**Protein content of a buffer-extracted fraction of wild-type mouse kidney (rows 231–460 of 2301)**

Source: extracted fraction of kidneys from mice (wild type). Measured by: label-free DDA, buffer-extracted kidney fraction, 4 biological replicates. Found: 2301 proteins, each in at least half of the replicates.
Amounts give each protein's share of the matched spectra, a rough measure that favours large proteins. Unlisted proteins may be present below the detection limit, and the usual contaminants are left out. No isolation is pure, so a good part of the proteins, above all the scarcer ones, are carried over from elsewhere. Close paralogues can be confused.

| rank | gene name | share (%) | usual location |
| --- | --- | --- | --- |
| 231 | Prdx1 | 0.1 | cytoplasm |
| 232 | Abcd3 | 0.1 | peroxisome |
| 233 | Gnai2 | 0.1 | cytoplasm and cytoskeleton |
| 234 | Tpi1 | 0.1 | cytoplasm |
| 235 | Aass | 0.1 | mitochondrion |
| 236 | Sord | 0.1 | mitochondrion and cell projection |
| 237 | Ddx5 | 0.1 | nucleus and nucleolus |
| 238 | Hgd | 0.1 |  |
| 239 | Atp5f1c | 0.1 | mitochondrion |
| 240 | Syncrip | 0.1 | nucleus and nucleoplasm |
| 241 | Ganab | 0.1 | endoplasmic reticulum and Golgi |
| 242 | Ldha | 0.1 |  |
| 243 | Suclg1 | 0.1 | mitochondrion |
| 244 | Rdh16 | 0.1 | endoplasmic reticulum and microsome membrane |
| 245 | Dld | 0.1 | mitochondrion and nucleus |
| 246 | Atp2a2/Atp2a1 | 0.1 | endoplasmic reticulum and sarcoplasmic reticulum membrane |
| 247 | Hacl1 | 0.1 | peroxisome |
| 248 | Rpl5 | 0.1 | cytoplasm and nucleus |
| 249 | Afg3l2 | 0.1 | mitochondrion |
| 250 | Ldhb | 0.1 | cytoplasm and mitochondrion |
| 251 | Erlin2 | 0.099 | endoplasmic reticulum |
| 252 | Aldh9a1 | 0.099 | cytoplasm and cytosol |
| 253 | Gnb1 | 0.099 |  |
| 254 | Tkt | 0.099 |  |
| 255 | Phb1 | 0.099 | mitochondrion and nucleus |
| 256 | Dmgdh | 0.099 | mitochondrion |
| 257 | Aldh7a1 | 0.098 | cytoplasm and cytosol |
| 258 | Ank3 | 0.098 | cytoplasm and cytoskeleton |
| 259 | Nomo1 | 0.097 | endoplasmic reticulum |
| 260 | Tkfc | 0.097 |  |
| 261 | Hoga1 | 0.096 | mitochondrion |
| 262 | Ppib | 0.096 | endoplasmic reticulum and melanosome |
| 263 | Hyou1 | 0.096 | endoplasmic reticulum |
| 264 | Pcyox1 | 0.095 | lysosome |
| 265 | Tst | 0.095 | mitochondrion |
| 266 | Anxa11 | 0.094 | cytoplasm and melanosome |
| 267 | Glg1 | 0.093 | cell membrane and Golgi |
| 268 | Uggt1 | 0.093 | endoplasmic reticulum |
| 269 | Myo1c | 0.092 | cytoplasm and nucleus |
| 270 | Snd1 | 0.092 | cytoplasm and nucleus |
| 271 | Itga6 | 0.092 | cell membrane |
| 272 | Emc1 | 0.091 | endoplasmic reticulum |
| 273 | Alpl | 0.091 | cell membrane and extracellular vesicle membrane |
| 274 | Agps | 0.091 | peroxisome |
| 275 | Cyb5r3 | 0.091 | endoplasmic reticulum and mitochondrion |
| 276 | Idh3a | 0.091 | mitochondrion |
| 277 | Cs | 0.09 | mitochondrion |
| 278 | Aldoa | 0.09 |  |
| 279 | Serpinh1 | 0.09 | endoplasmic reticulum |
| 280 | Slc3a2 | 0.09 | apical cell membrane and cell membrane |
| 281 | Rhot1 | 0.09 | mitochondrion |
| 282 | Amacr | 0.09 | peroxisome and mitochondrion |
| 283 | Ndufb10 | 0.09 | mitochondrion |
| 284 | Slc5a2 | 0.09 | apical cell membrane |
| 285 | Agxt2 | 0.089 | mitochondrion |
| 286 | Rab11b | 0.089 | recycling endosome membrane and cytoplasmic vesicle |
| 287 | Pabpc1l/Pabpc1 | 0.088 | cytoplasm |
| 288 | Nherf1 | 0.088 | cytoplasm and apical cell membrane |
| 289 | Hnrnpu | 0.088 | nucleus and chromosome |
| 290 | Acox3 | 0.088 | peroxisome |
| 291 | Aco1 | 0.088 | cytoplasm and cytosol |
| 292 | Xpnpep2 | 0.088 | cell membrane |
| 293 | Hao2 | 0.087 | peroxisome |
| 294 | Atad3a | 0.087 | mitochondrion |
| 295 | Lactb2 | 0.086 | mitochondrion |
| 296 | Ndufa8 | 0.086 | mitochondrion |
| 297 | Lmnb1 | 0.086 | nucleus |
| 298 | Znf142/Mpc2 | 0.086 | nucleus |
| 299 | Rpl4 | 0.086 | cytoplasm |
| 300 | Ak4 | 0.085 | mitochondrion |
| 301 | Atp6v1c1 | 0.085 | cytoplasmic vesicle and secretory vesicle |
| 302 | Rab5c | 0.085 | cell membrane and early endosome membrane |
| 303 | Gdi2 | 0.085 | cytoplasm and membrane |
| 304 | Sfxn1 | 0.085 | mitochondrion |
| 305 | Acad11 | 0.085 | peroxisome and mitochondrion |
| 306 | Prdx3 | 0.084 | mitochondrion and cytoplasm |
| 307 | Cth | 0.084 | cytoplasm |
| 308 | Eci1 | 0.084 | mitochondrion |
| 309 | Sfxn2 | 0.084 | mitochondrion |
| 310 | Cyb5b | 0.084 | mitochondrion |
| 311 | Sult1d1/Sult1c1 | 0.084 | cytoplasm |
| 312 | Rps3 | 0.083 | cytoplasm and nucleus |
| 313 | Ak2 | 0.083 | mitochondrion |
| 314 | Ahcy | 0.083 | cytoplasm and melanosome |
| 315 | Crot | 0.083 | peroxisome |
| 316 | Actr2 | 0.083 | cytoplasm and cytoskeleton |
| 317 | Rack1 | 0.083 | cell membrane and cytoplasm |
| 318 | Ugt1a8 | 0.083 |  |
| 319 | Acy3 | 0.083 | apical cell membrane and cytoplasm |
| 320 | Aldh3a1/Aldh3a2 | 0.082 | cytoplasm |
| 321 | Tomm40 | 0.082 | mitochondrion |
| 322 | Rida | 0.082 | cytoplasm and nucleus |
| 323 | Mthfd1 | 0.082 | cytoplasm |
| 324 | Rps3a | 0.082 | cytoplasm and nucleus |
| 325 | Acox2 | 0.081 | peroxisome |
| 326 | Ivd | 0.081 | mitochondrion |
| 327 | Entpd5 | 0.081 | endoplasmic reticulum and secreted |
| 328 | Pkm | 0.081 | cytoplasm and nucleus |
| 329 | Mtch2 | 0.081 | mitochondrion |
| 330 | Sdhc | 0.08 | mitochondrion |
| 331 | Serpina3k/Serpina3c/Serpina3m/… | 0.08 | secreted |
| 332 | Kyat3 | 0.08 |  |
| 333 | Suox | 0.08 | mitochondrion |
| 334 | Pipox | 0.08 | peroxisome |
| 335 | Slc25a15 | 0.079 | mitochondrion |
| 336 | Plxnb2/Plxnc1 | 0.079 | cell membrane |
| 337 | Cpt1b | 0.079 | mitochondrion |
| 338 | Atp11a | 0.079 | cell membrane and early endosome |
| 339 | Msra | 0.078 | mitochondrion and cytoplasm |
| 340 | Fmo2 | 0.078 | microsome membrane and endoplasmic reticulum |
| 341 | Rhot2 | 0.078 | mitochondrion |
| 342 | Aadac | 0.078 | endoplasmic reticulum and microsome membrane |
| 343 | Gsn | 0.078 | cytoplasm and cytoskeleton |
| 344 | Scp2 | 0.078 | cytoplasm and peroxisome |
| 345 | Rps2 | 0.078 | cytoplasm and nucleus |
| 346 | Dbt | 0.077 | mitochondrion |
| 347 | Gpi | 0.077 | cytoplasm and secreted |
| 348 | Sacm1l | 0.077 | endoplasmic reticulum and Golgi |
| 349 | Atp6v1b1 | 0.077 | apical cell membrane and basolateral cell membrane |
| 350 | Sfpq | 0.076 | nucleus and cytoplasm |
| 351 | Gls | 0.076 | mitochondrion and cytoplasm |
| 352 | Bpnt1 | 0.076 |  |
| 353 | Snrnp200 | 0.075 | nucleus |
| 354 | Rhoa | 0.075 | cell membrane and cytoplasm |
| 355 | Nceh1 | 0.075 | cell membrane and microsome |
| 356 | Mmut | 0.075 | mitochondrion and cytoplasm |
| 357 | Enpp3 | 0.075 | cell membrane and apical cell membrane |
| 358 | Rpn2 | 0.075 | endoplasmic reticulum |
| 359 | Ndufs5 | 0.075 | mitochondrion |
| 360 | Lactb | 0.075 | mitochondrion |
| 361 | Tomm70 | 0.074 | mitochondrion |
| 362 | Ca2 | 0.074 | cytoplasm and cell membrane |
| 363 | Tm9sf2 | 0.074 | endosome membrane and Golgi |
| 364 | Ak3 | 0.073 | mitochondrion |
| 365 | Ndufa11 | 0.073 | mitochondrion |
| 366 | Rab2a/Rab2b | 0.072 | endoplasmic reticulum and melanosome |
| 367 | Rpl3l/Rpl3 | 0.072 |  |
| 368 | Pitrm1 | 0.072 | mitochondrion |
| 369 | Arg2 | 0.072 | mitochondrion |
| 370 | Asl | 0.072 |  |
| 371 | Tmt1a | 0.072 |  |
| 372 | Nme2 | 0.072 | cytoplasm and cell projection |
| 373 | Mgst3 | 0.072 | mitochondrion |
| 374 | Slc25a20 | 0.072 | mitochondrion |
| 375 | Ndufa13 | 0.072 | mitochondrion and nucleus |
| 376 | Gsr | 0.072 | mitochondrion and cytoplasm |
| 377 | Ezr | 0.072 | apical cell membrane and cell projection |
| 378 | Mtarc2 | 0.071 | mitochondrion and peroxisome |
| 379 | Ywhae | 0.071 | nucleus and cytoplasm |
| 380 | Dnajc11 | 0.07 | mitochondrion |
| 381 | C3 | 0.07 | secreted and cell surface |
| 382 | Hnrnpa3 | 0.069 | nucleus |
| 383 | Rps4x | 0.069 | cytoplasm and nucleus |
| 384 | Iqgap1 | 0.069 | cell membrane and nucleus |
| 385 | Ccdc47 | 0.069 | endoplasmic reticulum and rough endoplasmic reticulum membrane |
| 386 | Vcl | 0.069 | cell membrane and cell junction |
| 387 | Dnaja3 | 0.069 | mitochondrion and cytoplasm |
| 388 | Ptbp1 | 0.069 | nucleus |
| 389 | Qdpr | 0.069 |  |
| 390 | Ncl | 0.069 | nucleus and nucleolus |
| 391 | Slc6a18 | 0.069 | apical cell membrane and cell membrane |
| 392 | Acot10/Acot9 | 0.069 | mitochondrion |
| 393 | Pah | 0.069 |  |
| 394 | Ndufa6 | 0.069 | mitochondrion |
| 395 | Gna11 | 0.069 | cell membrane and cytoplasm |
| 396 | Slc22a12 | 0.068 | apical cell membrane |
| 397 | Mtnd5 | 0.068 | mitochondrion |
| 398 | Ptges2 | 0.068 | Golgi and nucleus |
| 399 | Folr1 | 0.068 | cell membrane and apical cell membrane |
| 400 | Cct3 | 0.068 | cytoplasm |
| 401 | Rpsa | 0.068 | cell membrane and cytoplasm |
| 402 | Dhrs4 | 0.067 | peroxisome |
| 403 | Col14a1 | 0.067 | secreted and extracellular space |
| 404 | Nit2 | 0.066 | cytoplasm |
| 405 | Hspa1b/Hspa1a | 0.066 | cytoplasm and cytoskeleton |
| 406 | Acadsb | 0.066 | mitochondrion |
| 407 | Actr3b/Actr3 | 0.066 | cytoplasm and cytoskeleton |
| 408 | Ckmt1/Ckmt2 | 0.066 | mitochondrion |
| 409 | Mlec | 0.066 | endoplasmic reticulum |
| 410 | Pecr | 0.066 | peroxisome |
| 411 | Spr | 0.066 | cytoplasm |
| 412 | Pck2 | 0.065 | mitochondrion |
| 413 | Atp2b3 | 0.065 |  |
| 414 | Cox15 | 0.065 | mitochondrion |
| 415 | Atad1 | 0.065 | mitochondrion and peroxisome |
| 416 | Prdx2 | 0.065 | cytoplasm |
| 417 | Cox6c | 0.065 | mitochondrion |
| 418 | Lmna | 0.064 | nucleus and nucleoplasm |
| 419 | Pdk2 | 0.064 | mitochondrion |
| 420 | Slc6a19 | 0.064 | cell membrane |
| 421 | Acad8 | 0.063 | mitochondrion |
| 422 | Cct8 | 0.063 | cytoplasm and cytoskeleton |
| 423 | Hmgcl | 0.063 | mitochondrion and peroxisome |
| 424 | Ehd1 | 0.063 | recycling endosome membrane and early endosome membrane |
| 425 | Hnrnpd | 0.063 | nucleus and cytoplasm |
| 426 | Slc34a1/Slc34a2 | 0.063 | apical cell membrane and cell membrane |
| 427 | Cox6b1 | 0.063 | mitochondrion |
| 428 | Ndufb5 | 0.063 | mitochondrion |
| 429 | Mgam | 0.063 |  |
| 430 | Rpl6 | 0.063 | cytoplasm and cytosol |
| 431 | Rac3/Rac1 | 0.063 | cytoplasm and endomembrane system |
| 432 | Clic6/Clic5 | 0.063 | cytoplasm and cell membrane |
| 433 | Ndufs7 | 0.062 | mitochondrion |
| 434 | Fasn | 0.062 | cytoplasm and melanosome |
| 435 | Lman1 | 0.061 | endoplasmic reticulum and Golgi |
| 436 | Esd | 0.061 | cytoplasm and cytoplasmic vesicle |
| 437 | Gstm1 | 0.061 |  |
| 438 | Eif4a1 | 0.061 | cytoplasm and perinuclear region |
| 439 | Apool | 0.061 | mitochondrion |
| 440 | Prom1 | 0.061 | apical cell membrane and cell projection |
| 441 | Rab1b | 0.061 | cytoplasm and membrane |
| 442 | Akr7a2 | 0.061 | mitochondrion and Golgi |
| 443 | Acy1 | 0.061 |  |
| 444 | Matr3 | 0.061 | nucleus |
| 445 | Ap2m1 | 0.06 | cell membrane and membrane |
| 446 | Rps8 | 0.06 | cytoplasm and membrane |
| 447 | Nipsnap1 | 0.06 | mitochondrion |
| 448 | Slc23a1 | 0.059 | cell membrane |
| 449 | Auh | 0.059 | mitochondrion |
| 450 | Apmap | 0.059 | membrane |
| 451 | Erp44 | 0.059 | endoplasmic reticulum |
| 452 | Q91V76 | 0.059 | nucleus and cytoplasm |
| 453 | Slc5a10 | 0.059 | apical cell membrane |
| 454 | Hnrnph1 | 0.059 | nucleus and nucleoplasm |
| 455 | Pter | 0.058 | cytoplasm and cytosol |
| 456 | Acp6 | 0.058 | mitochondrion |
| 457 | Abhd14b | 0.058 | cytoplasm and nucleus |
| 458 | Hsdl2 | 0.058 | peroxisome and mitochondrion |
| 459 | Ddost | 0.058 | endoplasmic reticulum |
| 460 | Abhd16b/Abhd16a | 0.058 |  |